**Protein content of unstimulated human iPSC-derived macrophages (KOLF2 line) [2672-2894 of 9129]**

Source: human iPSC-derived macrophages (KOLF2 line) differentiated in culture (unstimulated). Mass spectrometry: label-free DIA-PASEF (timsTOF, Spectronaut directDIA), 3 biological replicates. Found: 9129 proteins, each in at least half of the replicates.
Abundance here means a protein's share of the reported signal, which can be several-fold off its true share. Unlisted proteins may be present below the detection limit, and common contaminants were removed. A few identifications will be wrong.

Sorting nexin-11 (SNX11): 51 ppm; FAS-associated factor 1 (FAF1): 51 ppm; Parafibromin (CDC73): 51 ppm; Formylglycine-generating enzyme (SUMF1): 51 ppm; Peptidyl-prolyl cis-trans isomerase FKBP11 (FKBP11): 51 ppm; Cullin-3 (CUL3): 51 ppm; tRNA methyltransferase 10 homolog C (TRMT10C): 51 ppm; Chromatin assembly factor 1 subunit A (CHAF1A): 51 ppm; Proteasome subunit beta type-10 (PSMB10): 51 ppm; Titin (TTN): 51 ppm; RAB11-binding protein RELCH (RELCH): 51 ppm; Peptidyl-prolyl cis-trans isomerase FKBP9 (FKBP9): 51 ppm; Peroxisomal membrane protein 11B (PEX11B): 51 ppm; Cytochrome c oxidase subunit 7C, mitochondrial (COX7C): 51 ppm; ATP-dependent RNA helicase DDX54 (DDX54): 51 ppm; Tumor susceptibility gene 101 protein (TSG101): 51 ppm.
Rab3 GTPase-activating protein catalytic subunit (RAB3GAP1): 51 ppm; Cytospin-B (SPECC1): 50 ppm; 40-kDa huntingtin-associated protein (F8A1): 50 ppm; HBS1-like protein (HBS1L): 50 ppm; Hippocalcin-like protein 1 (HPCAL1): 50 ppm; Ankyrin repeat domain-containing protein SOWAHA (SOWAHA): 50 ppm; Small ribosomal subunit protein uS17m (MRPS17): 50 ppm; CTP synthase 1 (CTPS1): 50 ppm; Armadillo repeat-containing protein 5 (ARMC5): 50 ppm; Signal recognition particle 19 kDa protein (SRP19): 50 ppm; Actin-related protein 2/3 complex subunit 1A (ARPC1A): 50 ppm; Charged multivesicular body protein 4a (CHMP4A): 50 ppm; SWI/SNF complex subunit SMARCC2 (SMARCC2): 50 ppm; Receptor-interacting serine/threonine-protein kinase 2 (RIPK2): 50 ppm; Ras-related protein Rab-43 (RAB43): 50 ppm; Probable thioesterase PNKD (PNKD): 50 ppm.
StAR-related lipid transfer protein 3 (STARD3): 50 ppm; Transforming growth factor-beta receptor-associated protein 1 (TGFBRAP1): 50 ppm; Bifunctional methylenetetrahydrofolate dehydrogenase/cyclohydrolase, mitochondrial (MTHFD2): 50 ppm; Aldehyde dehydrogenase 1A1 (ALDH1A1): 50 ppm; Peptidyl-prolyl cis-trans isomerase-like 1 (PPIL1): 50 ppm; Baculoviral IAP repeat-containing protein 1 (NAIP): 50 ppm; Malignant T-cell-amplified sequence 1 (MCTS1): 50 ppm; Phosphorylated adapter RNA export protein (PHAX): 50 ppm; TBC1 domain family member 23 (TBC1D23): 50 ppm; E3 ubiquitin-protein ligase HECTD3 (HECTD3): 50 ppm; Mitochondrial enolase superfamily member 1 (ENOSF1): 50 ppm; DNA replication licensing factor MCM6 (MCM6): 50 ppm; Large ribosomal subunit protein bL20m (MRPL20): 50 ppm; Rap1 GTPase-GDP dissociation stimulator 1 (RAP1GDS1): 50 ppm; Cytosolic iron-sulfur assembly component 2B (CIAO2B): 50 ppm; Proline-serine-threonine phosphatase-interacting protein 2 (PSTPIP2): 50 ppm.
Transient receptor potential cation channel subfamily V member 4 (TRPV4): 50 ppm; Dolichyl-diphosphooligosaccharide--protein glycosyltransferase subunit MAGT1 (MAGT1): 50 ppm; Protein numb homolog (NUMB): 50 ppm; Argininosuccinate lyase (ASL): 50 ppm; Toll-like receptor 7 (TLR7): 50 ppm; D-3-phosphoglycerate dehydrogenase (PHGDH): 50 ppm; Rho guanine nucleotide exchange factor 10-like protein (ARHGEF10L): 49 ppm; Aspartate--tRNA ligase, cytoplasmic (DARS1): 49 ppm; TBC1 domain family member 13 (TBC1D13): 49 ppm; Ubiquitin-conjugating enzyme E2 J1 (UBE2J1): 49 ppm; Centriolin (CNTRL): 49 ppm; RAB7A-interacting MON1-CCZ1 complex subunit 1 (RIMOC1): 49 ppm; MAP kinase-activated protein kinase 3 (MAPKAPK3): 49 ppm; Rab3 GTPase-activating protein non-catalytic subunit (RAB3GAP2): 49 ppm; Oxygen-dependent coproporphyrinogen-III oxidase, mitochondrial (CPOX): 49 ppm; Phosphoinositide 3-kinase regulatory subunit 4 (PIK3R4): 49 ppm.
NEDD8-conjugating enzyme UBE2F (UBE2F): 49 ppm; Large ribosomal subunit protein mL45 (MRPL45): 49 ppm; Voltage-gated monoatomic cation channel TMEM109 (TMEM109): 49 ppm; Lysosomal acid lipase/cholesteryl ester hydrolase (LIPA): 49 ppm; Myeloid differentiation primary response protein MyD88 (MYD88): 49 ppm; Retinoic acid-induced protein 1 (RAI1): 49 ppm; A-kinase anchor protein 8 (AKAP8): 49 ppm; Galactosylgalactosylxylosylprotein 3-beta-glucuronosyltransferase 3 (B3GAT3): 49 ppm; Ubiquitin carboxyl-terminal hydrolase 47 (USP47): 49 ppm; TRIO and F-actin-binding protein (TRIOBP): 49 ppm; Cyclin-dependent kinase 16 (CDK16): 49 ppm; Ectonucleoside triphosphate diphosphohydrolase 1 (ENTPD1): 49 ppm; Phosphoribosyl pyrophosphate synthase-associated protein 1 (PRPSAP1): 49 ppm; CCAAT/enhancer-binding protein beta (CEBPB): 49 ppm; Platelet-activating factor acetylhydrolase IB subunit alpha2 (PAFAH1B2): 49 ppm; 2-methoxy-6-polyprenyl-1,4-benzoquinol methylase, mitochondrial (COQ5): 49 ppm.
Low affinity immunoglobulin gamma Fc region receptor II-b (FCGR2B): 49 ppm; Biogenesis of lysosome-related organelles complex 1 subunit 1 (BLOC1S1): 49 ppm; Extracellular sulfatase Sulf-2 (SULF2): 49 ppm; DnaJ homolog subfamily C member 3 (DNAJC3): 49 ppm; Plexin-A1 (PLXNA1): 49 ppm; Anamorsin (CIAPIN1): 49 ppm; Beta/gamma crystallin domain-containing protein 1 (CRYBG1): 49 ppm; Afadin (AFDN): 49 ppm; Long-chain fatty acid transport protein 1 (SLC27A1): 49 ppm; Ras GTPase-activating protein 2 (RASA2): 48 ppm; Probable ATP-dependent RNA helicase DDX20 (DDX20): 48 ppm; Mannosyl-oligosaccharide 1,2-alpha-mannosidase IB (MAN1A2): 48 ppm; Acyl-CoA-binding domain-containing protein 5 (ACBD5): 48 ppm; COMM domain-containing protein 8 (COMMD8): 48 ppm; Secretory carrier-associated membrane protein 4 (SCAMP4): 48 ppm; Endothelial protein C receptor (PROCR): 48 ppm.
Branched-chain alpha-ketoacid dehydrogenase kinase (BCKDK): 48 ppm; Glycogen [starch] synthase, muscle (GYS1): 48 ppm; Endonuclease/exonuclease/phosphatase family domain-containing protein 1 (EEPD1): 48 ppm; Collagen alpha-1(X) chain (COL10A1): 48 ppm; Protein SCO2 homolog, mitochondrial (SCO2): 48 ppm; Reticulocalbin-2 (RCN2): 48 ppm; Sigma non-opioid intracellular receptor 1 (SIGMAR1): 48 ppm; Serine/threonine-protein kinase 4 (STK4): 48 ppm; Signal transducing adapter molecule 1 (STAM): 48 ppm; Histone-binding protein RBBP7 (RBBP7): 48 ppm; High affinity immunoglobulin gamma Fc receptor I (FCGR1A): 48 ppm; Transformation/transcription domain-associated protein (TRRAP): 48 ppm; Set1/Ash2 histone methyltransferase complex subunit ASH2 (ASH2L): 48 ppm; Transmembrane protein 214 (TMEM214): 48 ppm; Vesicle-associated membrane protein 8 (VAMP8): 48 ppm; YLP motif-containing protein 1 (YLPM1): 48 ppm.
NAD(P)H dehydrogenase [quinone] 1 (NQO1): 48 ppm; A-kinase anchor protein 12 (AKAP12): 48 ppm; Protein kinase C beta type (PRKCB): 48 ppm; GTP-binding protein 4 (GTPBP4): 48 ppm; Antiviral innate immune response effector IFIT1 (IFIT1): 48 ppm; Acyl-coenzyme A thioesterase 8 (ACOT8): 48 ppm; Synaptosomal-associated protein 23 (SNAP23): 48 ppm; NADPH-dependent 3-demethoxyubiquinone 3-hydroxylase, mitochondrial (COQ7): 48 ppm; Carboxypeptidase Q (CPQ): 48 ppm; Sequestosome-1 (SQSTM1): 48 ppm; Peroxisomal membrane protein 2 (PXMP2): 48 ppm; DBIRD complex subunit ZNF326 (ZNF326): 48 ppm; Zinc finger CCCH domain-containing protein 4 (ZC3H4): 48 ppm; Adrenodoxin, mitochondrial (FDX1): 48 ppm; Ubiquinone biosynthesis monooxygenase COQ6, mitochondrial (COQ6): 48 ppm; Mitochondrial import receptor subunit TOM20 homolog (TOMM20): 48 ppm.
Apolipoprotein E (APOE): 48 ppm; MFS-type transporter SLC18B1 (SLC18B1): 47 ppm; Eukaryotic translation initiation factor 5 (EIF5): 47 ppm; Type 2 phosphatidylinositol 4,5-bisphosphate 4-phosphatase (PIP4P2): 47 ppm; U6 snRNA-associated Sm-like protein LSm8 (LSM8): 47 ppm; HLA class II histocompatibility antigen, DM alpha chain (HLA-DMA): 47 ppm; E3 SUMO-protein ligase PIAS4 (PIAS4): 47 ppm; Cytochrome c oxidase assembly factor 4 homolog, mitochondrial (COA4): 47 ppm; Serine/threonine-protein phosphatase 2A 56 kDa regulatory subunit gamma isoform (PPP2R5C): 47 ppm; Caprin-1 (CAPRIN1): 47 ppm; Equilibrative nucleoside transporter 3 (SLC29A3): 47 ppm; 5'(3')-deoxyribonucleotidase, cytosolic type (NT5C): 47 ppm; Disco-interacting protein 2 homolog A (DIP2A): 47 ppm; Superkiller complex protein 8 (SKIC8): 47 ppm; Polypeptide N-acetylgalactosaminyltransferase 1 (GALNT1): 47 ppm; Ceramide synthase 2 (CERS2): 47 ppm.
KxDL motif-containing protein 1 (KXD1): 47 ppm; Mechanosensitive cation channel TMEM63A (TMEM63A): 47 ppm; TPR and ankyrin repeat-containing protein 1 (TRANK1): 47 ppm; DNA polymerase delta subunit 2 (POLD2): 47 ppm; Protein jagunal homolog 1 (JAGN1): 47 ppm; Molybdate-anion transporter (MFSD5): 47 ppm; Alpha-mannosidase 2 (MAN2A1): 47 ppm; Large ribosomal subunit protein bL28m (MRPL28): 47 ppm; L-aminoadipate-semialdehyde dehydrogenase-phosphopantetheinyl transferase (AASDHPPT): 47 ppm; Coiled-coil domain-containing protein 50 (CCDC50): 47 ppm; Activating signal cointegrator 1 (TRIP4): 47 ppm; Lys-63-specific deubiquitinase BRCC36 (BRCC3): 47 ppm; Cell cycle control protein 50A (TMEM30A): 47 ppm; Mevalonate kinase (MVK): 47 ppm; Protein Hook homolog 3 (HOOK3): 47 ppm; Large ribosomal subunit protein bL19m (MRPL19): 47 ppm.
N-acetylgalactosamine kinase (GALK2): 47 ppm; Clathrin light chain B (CLTB): 47 ppm; Alpha-synuclein (SNCA): 47 ppm; Large ribosomal subunit protein mL37 (MRPL37): 47 ppm; SOSS complex subunit B1 (NABP2): 47 ppm; Disco-interacting protein 2 homolog B (DIP2B): 47 ppm; Porphobilinogen deaminase (HMBS): 47 ppm; Sterol-4-alpha-carboxylate 3-dehydrogenase, decarboxylating (NSDHL): 47 ppm; Eukaryotic translation elongation factor 1 epsilon-1 (EEF1E1): 46 ppm; RCC1-like G exchanging factor-like protein (RCC1L): 46 ppm; Cytochrome P450 2S1 (CYP2S1): 46 ppm; Myotubularin-related protein 12 (MTMR12): 46 ppm; Distal membrane-arm assembly complex protein 2 (DMAC2): 46 ppm; Protein preY, mitochondrial (PYURF): 46 ppm; Mitochondrial glutamate carrier 1 (SLC25A22): 46 ppm; H/ACA ribonucleoprotein complex subunit DKC1 (DKC1): 46 ppm.
Plasminogen receptor (KT) (PLGRKT): 46 ppm; Serine hydrolase RBBP9 (RBBP9): 46 ppm; N-terminal kinase-like protein (SCYL1): 46 ppm; Rho-associated protein kinase 1 (ROCK1): 46 ppm; Formin-binding protein 1 (FNBP1): 46 ppm; Serine/arginine-rich splicing factor 6 (SRSF6): 46 ppm; Long-chain fatty acid transport protein 4 (SLC27A4): 46 ppm; UBX domain-containing protein 6 (UBXN6): 46 ppm; Post-GPI attachment to proteins factor 6 (PGAP6): 46 ppm; Rho-associated protein kinase 2 (ROCK2): 46 ppm; Rho GTPase-activating protein 10 (ARHGAP10): 46 ppm; Glutathione S-transferase Mu 2 (GSTM2): 46 ppm; Catenin alpha-1 (CTNNA1): 46 ppm; Spermatogenesis-defective protein 39 homolog (VIPAS39): 46 ppm; Opioid growth factor receptor (OGFR): 46 ppm; F-box-like/WD repeat-containing protein TBL1X (TBL1X): 46 ppm.
NADH dehydrogenase [ubiquinone] 1 alpha subcomplex subunit 7 (NDUFA7): 46 ppm; Nuclear pore complex protein Nup160 (NUP160): 46 ppm; Golgi resident protein GCP60 (ACBD3): 46 ppm; ATP synthase F(0) complex subunit 8 (MT-ATP8): 46 ppm; Large neutral amino acids transporter small subunit 1 (SLC7A5): 46 ppm; Ubiquitin-conjugating enzyme E2 variant 1 (UBE2V1): 46 ppm; Eukaryotic translation initiation factor 2D (EIF2D): 46 ppm; Translational activator of cytochrome c oxidase 1 (TACO1): 46 ppm; Protein farnesyltransferase/geranylgeranyltransferase type-1 subunit alpha (FNTA): 46 ppm; Probable rRNA-processing protein EBP2 (EBNA1BP2): 46 ppm; Phosphomevalonate kinase (PMVK): 46 ppm; Dolichol-phosphate mannosyltransferase subunit 3 (DPM3): 46 ppm; Regulator of MON1-CCZ1 complex (RMC1): 45 ppm; Phosphatidylinositol-3,5-bisphosphate 3-phosphatase MTMR6 (MTMR6): 45 ppm; Coiled-coil domain-containing protein 6 (CCDC6): 45 ppm; Kinesin-like protein KIF2A (KIF2A): 45 ppm.
Signal transducer and activator of transcription 6 (STAT6): 45 ppm; Schlafen family member 5 (SLFN5): 45 ppm; Stromal membrane-associated protein 2 (SMAP2): 45 ppm; Ribosomal RNA processing protein 1 homolog B (RRP1B): 45 ppm; Transmembrane protein 160 (TMEM160): 45 ppm; Leukocyte immunoglobulin-like receptor subfamily A member 6 (LILRA6): 45 ppm; RNA polymerase-associated protein LEO1 (LEO1): 45 ppm; E3 ubiquitin-protein ligase LRSAM1 (LRSAM1): 45 ppm; Caveolae-associated protein 1 (CAVIN1): 45 ppm; Methionine aminopeptidase 2 (METAP2): 45 ppm; CCR4-NOT transcription complex subunit 10 (CNOT10): 45 ppm; Large ribosomal subunit protein mL54 (MRPL54): 45 ppm; Dynein light chain Tctex-type 1 (DYNLT1): 45 ppm; Serine/threonine-protein phosphatase 2B catalytic subunit beta isoform (PPP3CB): 45 ppm; Transportin-3 (TNPO3): 45 ppm.